# Rattus norvegicus Cyp2c55 Cytochrome P450 2C55

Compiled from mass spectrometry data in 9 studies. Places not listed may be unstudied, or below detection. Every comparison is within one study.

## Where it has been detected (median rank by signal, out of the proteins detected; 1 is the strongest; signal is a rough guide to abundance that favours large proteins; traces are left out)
- liver: #880 of 2400 (6 studies, 45 to 1100)
- primary hepatocytes: #1200 of 2200 (1 study)
- kidney: #3600 of 5300 (2 studies, 1900 to 5400)

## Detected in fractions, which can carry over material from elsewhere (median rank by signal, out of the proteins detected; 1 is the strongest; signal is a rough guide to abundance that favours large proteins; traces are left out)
- liver, microsomes: #340 of 5400 (1 study)

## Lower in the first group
- liver of rats | ZSF1 obese HFpEF vs WKY control | 1.7× (n=5)

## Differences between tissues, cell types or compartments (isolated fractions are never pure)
- Rattus norvegicus | brain vs liver | quantified only in liver (n=3)
- Rattus norvegicus | kidney vs liver | quantified only in liver (n=3)
- Rattus norvegicus | testis vs liver, both fresh frozen | quantified only in liver frozen (n=4)
- Rattus norvegicus | testis vs liver | quantified only in liver (n=3)